# Proteins in digitonin-solubilised mitochondria-enriched membranes from human control primary fibroblasts, summed across a blue native gel (1 to 255 of 3061)

Primary fibroblasts from a control individual, used as the reference for patients with complex I deficiency, were homogenised. A mitochondria-enriched membrane pellet was collected by differential centrifugation and solubilised with digitonin, which preserves respiratory complexes and supercomplexes. The extract was separated on a blue native gel, and the lane was cut into slices for mass spectrometry.

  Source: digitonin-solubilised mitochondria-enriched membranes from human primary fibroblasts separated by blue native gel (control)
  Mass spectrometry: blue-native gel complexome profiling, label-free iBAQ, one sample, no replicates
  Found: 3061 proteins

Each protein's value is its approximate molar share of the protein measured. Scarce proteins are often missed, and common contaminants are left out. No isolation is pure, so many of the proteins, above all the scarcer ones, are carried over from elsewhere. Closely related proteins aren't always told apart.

| rank | gene | protein name | abundance (%) | usual location |
| --- | --- | --- | --- | --- |
| 1 | ANXA2/ANXA2P2 | Annexin A2 | 6.9 | secreted and extracellular space |
| 2 | ACTG1 | Actin, cytoplasmic 2 | 5.1 | cytoplasm and cytoskeleton |
| 3 | VIM | Vimentin | 2.7 | cytoplasm and cytoskeleton |
| 4 | GAPDH | Glyceraldehyde-3-phosphate dehydrogenase | 1.5 | cytoplasm and cytosol |
| 5 | S100A10 | Protein S100-A10 | 1.4 |  |
| 6 | ATP5F1B | ATP synthase F(1) complex subunit beta, mitochondrial | 1.2 | mitochondrion |
| 7 | CALR | Calreticulin | 1.1 | endoplasmic reticulum and cytoplasm |
| 8 | HSPA5 | Endoplasmic reticulum chaperone BiP | 1.1 | endoplasmic reticulum and melanosome |
| 9 | HSP90B1 | Endoplasmin | 1.1 | endoplasmic reticulum and sarcoplasmic reticulum lumen |
| 10 | PKM | Pyruvate kinase PKM | 1.1 | cytoplasm and nucleus |
| 11 | CKAP4 | Cytoskeleton-associated protein 4 | 1 | endoplasmic reticulum and cell membrane |
| 12 | ATP5F1A | ATP synthase F(1) complex subunit alpha, mitochondrial | 0.97 | mitochondrion and cell membrane |
| 13 | TUBA1B | Tubulin alpha-1B chain | 0.96 | cytoplasm and cytoskeleton |
| 14 | CFL1 | Cofilin-1 | 0.96 | nucleus and cytoplasm |
| 15 | EEF1A1/EEF1A1P5 | Elongation factor 1-alpha 1 | 0.93 | cytoplasm and nucleus |
| 16 | LGALS1 | Galectin-1 | 0.9 | secreted and extracellular space |
| 17 | P4HB | Protein disulfide-isomerase | 0.9 | endoplasmic reticulum and melanosome |
| 18 | RPS27A | Ubiquitin-ribosomal protein eS31 fusion protein | 0.85 | cytoplasm and nucleus |
| 19 | PDIA3 | Protein disulfide-isomerase A3 | 0.81 | endoplasmic reticulum and melanosome |
| 20 | ANXA1 | Annexin A1 | 0.75 | nucleus and cytoplasm |
| 21 | LDHA | L-lactate dehydrogenase A chain | 0.72 | cytoplasm |
| 22 | RTN4 | Reticulon | 0.72 |  |
| 23 | CYB5R3 | NADH-cytochrome b5 reductase 3 | 0.71 | endoplasmic reticulum and mitochondrion |
| 24 | HSPD1 | 60 kDa heat shock protein, mitochondrial | 0.63 | mitochondrion |
| 25 | SLC25A6 | ADP/ATP translocase 3 | 0.56 | mitochondrion and membrane |
| 26 | TUBB4B | Tubulin beta-4B chain | 0.53 | cytoplasm and cytoskeleton |
| 27 | PDIA6 | Protein disulfide-isomerase A6 | 0.53 | endoplasmic reticulum and cell membrane |
| 28 | HSPE1 | 10 kDa heat shock protein, mitochondrial | 0.49 | mitochondrion |
| 29 | ANXA5 | Annexin A5 | 0.48 |  |
| 30 | MDH2 | Malate dehydrogenase, mitochondrial | 0.48 | mitochondrion |
| 31 | CANX | Calnexin | 0.44 | endoplasmic reticulum and mitochondrion |
| 32 | PPIA | Peptidyl-prolyl cis-trans isomerase A | 0.43 | cytoplasm and secreted |
| 33 | LGALS3 | Galectin-3 | 0.43 | cytoplasm and nucleus |
| 34 | PPIB | Peptidyl-prolyl cis-trans isomerase B | 0.4 | virion and endoplasmic reticulum |
| 35 | ATP5MG | ATP synthase F(0) complex subunit g, mitochondrial | 0.4 | mitochondrion |
| 36 | VDAC1 | Non-selective voltage-gated ion channel VDAC1 | 0.38 | mitochondrion and cell membrane |
| 37 | TAGLN | Transgelin | 0.36 | cytoplasm |
| 38 | RPN2 | Dolichyl-diphosphooligosaccharide--protein glycosyltransferase subunit 2 | 0.36 | endoplasmic reticulum |
| 39 | CD44 | CD44 antigen | 0.36 | cell membrane and cell projection |
| 40 | PFN1 | Profilin-1 | 0.35 | cytoplasm and cytoskeleton |
| 41 | ATP5PO | ATP synthase peripheral stalk subunit OSCP, mitochondrial | 0.35 | mitochondrion |
| 42 | RPN1 | Dolichyl-diphosphooligosaccharide--protein glycosyltransferase subunit 1 | 0.34 | endoplasmic reticulum and melanosome |
| 43 | ATP5F1D | ATP synthase F(1) complex subunit delta, mitochondrial | 0.32 | mitochondrion |
| 44 | CD59 | CD59 glycoprotein | 0.31 | cell membrane and secreted |
| 45 | ITGB1 | Integrin beta-1 | 0.31 | cell membrane and cell projection |
| 46 | DAD1 | Dolichyl-diphosphooligosaccharide--protein glycosyltransferase subunit DAD1 | 0.31 | endoplasmic reticulum |
| 47 | YWHAZ | 14-3-3 protein zeta/delta | 0.3 | cytoplasm and melanosome |
| 48 | GANAB | Neutral alpha-glucosidase AB | 0.3 | endoplasmic reticulum and Golgi |
| 49 | ATP5F1C | ATP synthase F(1) complex subunit gamma, mitochondrial | 0.3 | mitochondrion |
| 50 | ALDOA | Fructose-bisphosphate aldolase A | 0.29 | cytoplasm and myofibril |
| 51 | VDAC2 | Non-selective voltage-gated ion channel VDAC2 | 0.29 | mitochondrion and membrane |
| 52 | YWHAE | 14-3-3 protein epsilon | 0.29 | nucleus and cytoplasm |
| 53 | ATP5MK | ATP synthase F(0) complex subunit k, mitochondrial | 0.28 | mitochondrion |
| 54 | PRDX3 | Thioredoxin-dependent peroxide reductase, mitochondrial | 0.27 | mitochondrion and cytoplasm |
| 55 | PGRMC1 | Membrane-associated progesterone receptor component 1 | 0.27 | microsome membrane and smooth endoplasmic reticulum membrane |
| 56 | TXNDC5 | Thioredoxin domain-containing protein 5 | 0.26 | endoplasmic reticulum |
| 57 | ATP5PD | ATP synthase peripheral stalk subunit d, mitochondrial | 0.26 | mitochondrion |
| 58 | MT-CO2 | Cytochrome c oxidase subunit 2 | 0.26 | mitochondrion |
| 59 | MYL6 | Myosin light polypeptide 6 | 0.26 |  |
| 60 | HSPA9 | Stress-70 protein, mitochondrial | 0.25 | mitochondrion and nucleus |
| 61 | COX6C | Cytochrome c oxidase subunit 6C | 0.25 | mitochondrion |
| 62 | VAT1 | Synaptic vesicle membrane protein VAT-1 homolog | 0.25 | cytoplasm and mitochondrion |
| 63 | ATP5ME | ATP synthase F(0) complex subunit e, mitochondrial | 0.25 | mitochondrion |
| 64 | MSN | Moesin | 0.25 | cell membrane and cytoplasm |
| 65 | SLC25A3 | Solute carrier family 25 member 3 | 0.24 | mitochondrion |
| 66 | HSPA8 | Heat shock cognate 71 kDa protein | 0.24 | cytoplasm and melanosome |
| 67 | ANXA6 | Annexin A6 | 0.23 | cytoplasm and melanosome |
| 68 | SERPINH1 | Serpin H1 | 0.23 | endoplasmic reticulum |
| 69 | S100A11 | Protein S100-A11 | 0.23 | cytoplasm and nucleus |
| 70 | PRDX6 | Peroxiredoxin-6 | 0.23 | cytoplasm and lysosome |
| 71 | ETFB | Electron transfer flavoprotein subunit beta | 0.23 | mitochondrion |
| 72 | DDOST | Dolichyl-diphosphooligosaccharide--protein glycosyltransferase 48 kDa subunit | 0.22 | endoplasmic reticulum |
| 73 | TUFM | Elongation factor Tu, mitochondrial | 0.22 | mitochondrion |
| 74 | RAB5C | Ras-related protein Rab-5C | 0.22 | cell membrane and early endosome membrane |
| 75 | ARF4 | ADP-ribosylation factor 4 | 0.22 | Golgi and membrane |
| 76 | TAGLN2 | Transgelin-2 | 0.21 |  |
| 77 | HADHB | Trifunctional enzyme subunit beta, mitochondrial | 0.21 | mitochondrion and endoplasmic reticulum |
| 78 | TPI1 | Triosephosphate isomerase | 0.21 | cytoplasm |
| 79 | RPL35 | Large ribosomal subunit protein uL29 | 0.21 | cytoplasm |
| 80 | COX4I1 | Cytochrome c oxidase subunit 4 isoform 1, mitochondrial | 0.21 | mitochondrion |
| 81 | RAP1B/RAP1BL | Ras-related protein Rap-1b | 0.2 | cell membrane and cytoplasm |
| 82 | TUBB | Tubulin beta chain | 0.2 | cytoplasm and cytoskeleton |
| 83 | MYDGF | Myeloid-derived growth factor | 0.2 | secreted and endoplasmic reticulum |
| 84 | BASP1 | Brain acid soluble protein 1 | 0.2 | cell membrane and cell projection |
| 85 | HSP90AB1 | Heat shock protein HSP 90-beta | 0.19 | cytoplasm and melanosome |
| 86 | RCN1 | Reticulocalbin-1 | 0.19 | endoplasmic reticulum |
| 87 | TMED10 | Transmembrane emp24 domain-containing protein 10 | 0.19 | endoplasmic reticulum and Golgi |
| 88 | LMAN1 | Protein ERGIC-53 | 0.18 | endoplasmic reticulum and Golgi |
| 89 | CYB5B | Cytochrome b5 type B | 0.18 | mitochondrion |
| 90 | OAT | Ornithine aminotransferase, mitochondrial | 0.18 | mitochondrion |
| 91 | SEC61B | Protein transport protein Sec61 subunit beta | 0.18 | endoplasmic reticulum |
| 92 | CD81 | CD81 antigen | 0.18 | cell membrane and basolateral cell membrane |
| 93 | ATP5PB | ATP synthase peripheral stalk subunit b, mitochondrial | 0.18 | mitochondrion |
| 94 | LRRC59 | Leucine-rich repeat-containing protein 59 | 0.18 | microsome membrane and endoplasmic reticulum |
| 95 | ARHGDIA | Rho GDP-dissociation inhibitor 1 | 0.18 | cytoplasm |
| 96 | EEF2 | Elongation factor 2 | 0.17 | cytoplasm and nucleus |
| 97 | DPM3 | Dolichol-phosphate mannosyltransferase subunit 3 | 0.17 | endoplasmic reticulum |
| 98 | SOD2 | Superoxide dismutase [Mn], mitochondrial | 0.17 | mitochondrion |
| 99 | FLNA | Filamin-A | 0.17 | cytoplasm and cell cortex |
| 100 | RPS14 | Small ribosomal subunit protein uS11 | 0.17 | cytoplasm and nucleus |
| 101 | ENO1 | Alpha-enolase | 0.17 | cytoplasm and cell membrane |
| 102 | AHNAK | Neuroblast differentiation-associated protein AHNAK | 0.17 | nucleus |
| 103 | C1QBP | Complement component 1 Q subcomponent-binding protein, mitochondrial | 0.17 | mitochondrion and nucleus |
| 104 | SSR4 | Translocon-associated protein subunit delta | 0.17 | endoplasmic reticulum |
| 105 | ECHS1 | Enoyl-CoA hydratase, mitochondrial | 0.16 | mitochondrion |
| 106 | P4HA2 | Prolyl 4-hydroxylase subunit alpha-2 | 0.16 | endoplasmic reticulum |
| 107 | CALU | Calumenin | 0.16 | endoplasmic reticulum and Golgi |
| 108 | RPS8 | Small ribosomal subunit protein eS8 | 0.16 | cytoplasm and membrane |
| 109 | P4HA1 | Prolyl 4-hydroxylase subunit alpha-1 | 0.16 | endoplasmic reticulum |
| 110 | RPS18 | Small ribosomal subunit protein uS13 | 0.16 | cytoplasm |
| 111 | COL6A1 | Collagen alpha-1(VI) chain | 0.16 | secreted and extracellular space |
| 112 | GNAI2 | Guanine nucleotide-binding protein G(i) subunit alpha-2 | 0.16 | cytoplasm and cytoskeleton |
| 113 | PRDX1 | Peroxiredoxin-1 | 0.16 | cytoplasm and melanosome |
| 114 | ETFA | Electron transfer flavoprotein subunit alpha, mitochondrial | 0.15 | mitochondrion |
| 115 | PRDX5 | Peroxiredoxin-5, mitochondrial | 0.15 | mitochondrion and cytoplasm |
| 116 | RHOA | Transforming protein RhoA | 0.15 | cell membrane and cytoplasm |
| 117 | MYH9 | Myosin-9 | 0.15 | cytoplasm and cytoskeleton |
| 118 | BSG | Basigin | 0.15 | melanosome and cell membrane |
| 119 | TSPO | Translocator protein | 0.15 | mitochondrion |
| 120 | EHD1 | EH domain-containing protein 1 | 0.15 | recycling endosome membrane and early endosome membrane |
| 121 | PRDX4 | Peroxiredoxin-4 | 0.15 | cytoplasm and endoplasmic reticulum |
| 122 | S100A6 | Protein S100-A6 | 0.15 | nucleus and cytoplasm |
| 123 | PDIA4 | Protein disulfide-isomerase A4 | 0.15 | endoplasmic reticulum and melanosome |
| 124 | APMAP | Adipocyte plasma membrane-associated protein | 0.15 | membrane |
| 125 | SEPTIN11 | Septin-11 | 0.15 | cytoplasm and cytoskeleton |
| 126 | ACTC1 | Actin, alpha cardiac muscle 1 | 0.15 | cytoplasm and cytoskeleton |
| 127 | EIF5A/EIF5AL1 | Eukaryotic translation initiation factor 5A-1 | 0.14 | cytoplasm and nucleus |
| 128 | ARPC4 | Actin-related protein 2/3 complex subunit 4 | 0.14 | cytoplasm and cytoskeleton |
| 129 | HADHA | Trifunctional enzyme subunit alpha, mitochondrial | 0.14 | mitochondrion |
| 130 | PRKCSH | Glucosidase 2 subunit beta | 0.14 | endoplasmic reticulum |
| 131 | RPL7A | Large ribosomal subunit protein eL8 | 0.14 | cytoplasm |
| 132 | CALD1 | Caldesmon | 0.14 | cytoplasm and cytoskeleton |
| 133 | HSPB1 | Heat shock protein beta-1 | 0.14 | cytoplasm and nucleus |
| 134 | IDH2 | Isocitrate dehydrogenase [NADP], mitochondrial | 0.14 | mitochondrion |
| 135 | GLS | Glutaminase kidney isoform, mitochondrial | 0.14 | mitochondrion and cytoplasm |
| 136 | RPL6 | Large ribosomal subunit protein eL6 | 0.14 | cytoplasm and cytosol |
| 137 | SLC25A5 | ADP/ATP translocase 2 | 0.13 | mitochondrion and membrane |
| 138 | GNB1 | Guanine nucleotide-binding protein G(I)/G(S)/G(T) subunit beta-1 | 0.13 |  |
| 139 | RAB10 | Ras-related protein Rab-10 | 0.13 | cytoplasmic vesicle membrane and Golgi |
| 140 | YWHAB | 14-3-3 protein beta/alpha | 0.13 | cytoplasm and melanosome |
| 141 | ERLIN2 | Erlin-2 | 0.13 | endoplasmic reticulum |
| 142 | UQCRC2 | Cytochrome b-c1 complex subunit 2, mitochondrial | 0.13 | mitochondrion |
| 143 | MTCH2 | Mitochondrial carrier homolog 2 | 0.13 | mitochondrion |
| 144 | ACTR3 | Actin-related protein 3 | 0.13 | cytoplasm and cytoskeleton |
| 145 | SEC61A1 | Protein transport protein Sec61 subunit alpha isoform 1 | 0.13 | endoplasmic reticulum |
| 146 | FKBP9 | Peptidyl-prolyl cis-trans isomerase FKBP9 | 0.13 | endoplasmic reticulum |
| 147 | NDUFA4 | Cytochrome c oxidase subunit NDUFA4 | 0.13 | mitochondrion |
| 148 | COX5B | Cytochrome c oxidase subunit 5B, mitochondrial | 0.13 | mitochondrion |
| 149 | ACTN4 | Alpha-actinin-4 | 0.13 | nucleus and cytoplasm |
| 150 | ATP5MF | ATP synthase F(0) complex subunit f, mitochondrial | 0.12 | mitochondrion |
| 151 | ACO2 | Aconitate hydratase, mitochondrial | 0.12 | mitochondrion |
| 152 | TPD52L2 | Tumor protein D54 | 0.12 |  |
| 153 | PYCR1 | Pyrroline-5-carboxylate reductase 1, mitochondrial | 0.12 | mitochondrion |
| 154 | RAB7A | Ras-related protein Rab-7a | 0.12 | cytoplasmic vesicle and phagosome membrane |
| 155 | CAT | Catalase | 0.12 | peroxisome |
| 156 | GOT2 | Aspartate aminotransferase, mitochondrial | 0.12 | mitochondrion and cell membrane |
| 157 | RPSA | Small ribosomal subunit protein uS2 | 0.12 | cell membrane and cytoplasm |
| 158 | RAB11B | Ras-related protein Rab-11B | 0.12 | recycling endosome membrane and cytoplasmic vesicle |
| 159 | LDHB | L-lactate dehydrogenase B chain | 0.12 | cytoplasm and mitochondrion |
| 160 | RCN3 | Reticulocalbin-3 | 0.12 | endoplasmic reticulum |
| 161 | CYCS | Cytochrome c | 0.12 | mitochondrion |
| 162 | RPS12 | Small ribosomal subunit protein eS12 | 0.12 | cytoplasm and nucleus |
| 163 | SSBP1 | Single-stranded DNA-binding protein, mitochondrial | 0.12 | mitochondrion |
| 164 | S100A13 | Protein S100-A13 | 0.12 | cytoplasm and secreted |
| 165 | STT3A | Dolichyl-diphosphooligosaccharide--protein glycosyltransferase subunit STT3A | 0.12 | endoplasmic reticulum |
| 166 | SEPTIN2 | Septin-2 | 0.12 | cytoplasm and cytoskeleton |
| 167 | RPLP2 | Large ribosomal subunit protein P2 | 0.12 |  |
| 168 | NME2 | Nucleoside diphosphate kinase B | 0.12 | cytoplasm and cell projection |
| 169 | YWHAQ | 14-3-3 protein theta | 0.11 | cytoplasm |
| 170 | TMEM43 | Transmembrane protein 43 | 0.11 | endoplasmic reticulum and nucleus |
| 171 | THY1 | Thy-1 membrane glycoprotein | 0.11 | cell membrane |
| 172 | ATP2A2 | Sarcoplasmic/endoplasmic reticulum calcium ATPase 2 | 0.11 | endoplasmic reticulum and sarcoplasmic reticulum membrane |
| 173 | SCP2 | Sterol carrier protein 2 | 0.11 | peroxisome and cytoplasm |
| 174 | TMED9 | Transmembrane emp24 domain-containing protein 9 | 0.11 | endoplasmic reticulum and Golgi |
| 175 | UQCR10 | Cytochrome b-c1 complex subunit 9 | 0.11 | mitochondrion |
| 176 | RPS25 | Small ribosomal subunit protein eS25 | 0.11 | cytoplasm |
| 177 | UQCRC1 | Cytochrome b-c1 complex subunit 1, mitochondrial | 0.11 | mitochondrion |
| 178 | RPL23A | Large ribosomal subunit protein uL23 | 0.11 | cytoplasm and nucleus |
| 179 | TOMM22 | Mitochondrial import receptor subunit TOM22 homolog | 0.11 | mitochondrion |
| 180 | FLNC | Filamin-C | 0.11 | cytoplasm and membrane |
| 181 | TPM4 | Tropomyosin alpha-4 chain | 0.11 | cytoplasm and cytoskeleton |
| 182 | RPL8 | Large ribosomal subunit protein uL2 | 0.11 | cytoplasm |
| 183 | ACTR2 | Actin-related protein 2 | 0.11 | cytoplasm and cytoskeleton |
| 184 | PGAM1 | Phosphoglycerate mutase 1 | 0.11 |  |
| 185 | SDHA | Succinate dehydrogenase [ubiquinone] flavoprotein subunit, mitochondrial | 0.11 | mitochondrion |
| 186 | ACADVL | Very long-chain specific acyl-CoA dehydrogenase, mitochondrial | 0.11 | mitochondrion |
| 187 | ARL6IP5 | PRA1 family protein 3 | 0.11 | endoplasmic reticulum and cell membrane |
| 188 | RAB6A | Ras-related protein Rab-6A | 0.1 | Golgi and cytoplasmic vesicle |
| 189 | RPL14 | Large ribosomal subunit protein eL14 | 0.1 | cytoplasm |
| 190 | STOML2 | Stomatin-like protein 2, mitochondrial | 0.1 | cell membrane and mitochondrion |
| 191 | CS | Citrate synthase, mitochondrial | 0.1 | mitochondrion |
| 192 | COMT | Catechol O-methyltransferase | 0.1 | cytoplasm and cell membrane |
| 193 | EHD2 | EH domain-containing protein 2 | 0.1 | cell membrane and membrane |
| 194 | ARPC2 | Actin-related protein 2/3 complex subunit 2 | 0.1 | cytoplasm and cytoskeleton |
| 195 | SURF4 | Surfeit locus protein 4 | 0.1 | endoplasmic reticulum and Golgi |
| 196 | FKBP10 | Peptidyl-prolyl cis-trans isomerase FKBP10 | 0.1 | endoplasmic reticulum |
| 197 | RPLP0/RPLP0P6 | Large ribosomal subunit protein uL10 | 0.1 | nucleus and cytoplasm |
| 198 | ARF6 | ADP-ribosylation factor 6 | 0.1 | cytoplasm and cytosol |
| 199 | YBX1 | Y-box-binding protein 1 | 0.099 | cytoplasm and nucleus |
| 200 | DLST | Dihydrolipoyllysine-residue succinyltransferase component of 2-oxoglutarate dehydrogenase complex, mitochondrial | 0.099 | mitochondrion and nucleus |
| 201 | RPS16 | Small ribosomal subunit protein uS9 | 0.098 | cytoplasm and nucleus |
| 202 | SHMT2 | Serine hydroxymethyltransferase, mitochondrial | 0.097 | mitochondrion and cytoplasm |
| 203 | IQGAP1 | Ras GTPase-activating-like protein IQGAP1 | 0.097 | cell membrane and nucleus |
| 204 | UQCRB | Cytochrome b-c1 complex subunit 7 | 0.097 | mitochondrion |
| 205 | CLIC1 | Chloride intracellular channel protein 1 | 0.097 | nucleus and cytoplasm |
| 206 | TMED7 | Transmembrane emp24 domain-containing protein 7 | 0.097 | endoplasmic reticulum and Golgi |
| 207 | RAB1B/RAB1C | Ras-related protein Rab-1B | 0.096 | cytoplasm and membrane |
| 208 | RPS11 | Small ribosomal subunit protein uS17 | 0.096 | cytoplasm and nucleus |
| 209 | PLP2 | Proteolipid protein 2 | 0.096 | membrane |
| 210 | RPS3 | Small ribosomal subunit protein uS3 | 0.096 | cytoplasm and nucleus |
| 211 | MT-ATP8 | ATP synthase F(0) complex subunit 8 | 0.096 | mitochondrion |
| 212 | CLTC | Clathrin heavy chain 1 | 0.095 | cytoplasmic vesicle membrane and membrane |
| 213 | RPL22 | Large ribosomal subunit protein eL22 | 0.094 | cytoplasm |
| 214 | FH | Fumarate hydratase, mitochondrial | 0.093 | mitochondrion and cytoplasm |
| 215 | RPL27 | Large ribosomal subunit protein eL27 | 0.093 | cytoplasm and cytosol |
| 216 | CD151 | CD151 antigen | 0.093 | cell membrane |
| 217 | EIF4A1 | Eukaryotic initiation factor 4A-I | 0.093 | cytoplasm and perinuclear region |
| 218 | RPL31 | Large ribosomal subunit protein eL31 | 0.092 | cytoplasm |
| 219 | RPS13 | Small ribosomal subunit protein uS15 | 0.092 | cytoplasm and nucleus |
| 220 | RPL39P5/RPL39 | Putative ribosomal protein eL39-like 5 | 0.092 |  |
| 221 | P3H1 | Prolyl 3-hydroxylase 1 | 0.092 | endoplasmic reticulum and secreted |
| 222 | GSN | Gelsolin | 0.091 | cytoplasm and cytoskeleton |
| 223 | GNG12 | Guanine nucleotide-binding protein G(I)/G(S)/G(O) subunit gamma-12 | 0.091 | cell membrane |
| 224 | ARPC1B | Actin-related protein 2/3 complex subunit 1B | 0.091 | cytoplasm and cytoskeleton |
| 225 | RPL13 | Large ribosomal subunit protein eL13 | 0.091 | cytoplasm |
| 226 | DLD | Dihydrolipoyl dehydrogenase, mitochondrial | 0.091 | mitochondrion and nucleus |
| 227 | RPL17 | Large ribosomal subunit protein uL22 | 0.091 | cytoplasm |
| 228 | PGRMC2 | Membrane-associated progesterone receptor component 2 | 0.09 | membrane and nucleus |
| 229 | MYADM | Myeloid-associated differentiation marker | 0.09 | membrane |
| 230 | MGST3 | Glutathione S-transferase 3, mitochondrial | 0.09 | mitochondrion |
| 231 | PGK1 | Phosphoglycerate kinase 1 | 0.089 | cytoplasm and cytosol |
| 232 | CNN2 | Calponin-2 | 0.089 |  |
| 233 | RPL7 | Large ribosomal subunit protein uL30 | 0.089 | cytoplasm |
| 234 | RPLP1 | Large ribosomal subunit protein P1 | 0.089 |  |
| 235 | ATP2B4 | Plasma membrane calcium-transporting ATPase 4 | 0.088 | cell membrane and cell projection |
| 236 | MLEC | Malectin | 0.088 | endoplasmic reticulum |
| 237 | RACK1 | Small ribosomal subunit protein RACK1 | 0.088 | cell membrane and cytoplasm |
| 238 | HSD17B10 | 3-hydroxyacyl-CoA dehydrogenase type-2 | 0.088 | mitochondrion |
| 239 | RPL12 | Large ribosomal subunit protein uL11 | 0.087 | cytoplasm |
| 240 | PHB2 | Prohibitin-2 | 0.087 | mitochondrion and cytoplasm |
| 241 | ANPEP | Aminopeptidase N | 0.087 | cell membrane |
| 242 | RPS20 | Small ribosomal subunit protein uS10 | 0.087 | cytoplasm |
| 243 | RPS7 | Small ribosomal subunit protein eS7 | 0.087 | cytoplasm and cytoskeleton |
| 244 | CAVIN1 | Caveolae-associated protein 1 | 0.085 | membrane and caveola |
| 245 | ATP5F1EP2/ATP5F1E | ATP synthase subunit epsilon-like protein, mitochondrial | 0.085 | mitochondrion |
| 246 | NQO1 | NAD(P)H dehydrogenase [quinone] 1 | 0.085 | cytoplasm and cytosol |
| 247 | VCP | Transitional endoplasmic reticulum ATPase | 0.084 | cytoplasm and cytosol |
| 248 | ALDH7A1 | Alpha-aminoadipic semialdehyde dehydrogenase | 0.084 | cytoplasm and cytosol |
| 249 | RPS4X | Small ribosomal subunit protein eS4, X isoform | 0.083 | cytoplasm and nucleus |
| 250 | ESYT1 | Extended synaptotagmin-1 | 0.083 | endoplasmic reticulum and cell membrane |
| 251 | RPL38 | Large ribosomal subunit protein eL38 | 0.083 | cytoplasm |
| 252 | RAB2A | Ras-related protein Rab-2A | 0.083 | endoplasmic reticulum and melanosome |
| 253 | SEC22B | Vesicle-trafficking protein SEC22b | 0.082 | endoplasmic reticulum and Golgi |
| 254 | THBS1 | Thrombospondin-1 | 0.082 | secreted and cell surface |
| 255 | SSR1 | Translocon-associated protein subunit alpha | 0.082 | endoplasmic reticulum |

Fibroblast features stand out: vimentin, transgelin, CD44 and integrin beta-1 are among the most abundant proteins. ER proteins such as calreticulin, calnexin and oligosaccharyltransferase subunits rank alongside ATP synthase subunits, which shows that this crude membrane fraction carries much ER as well as mitochondria.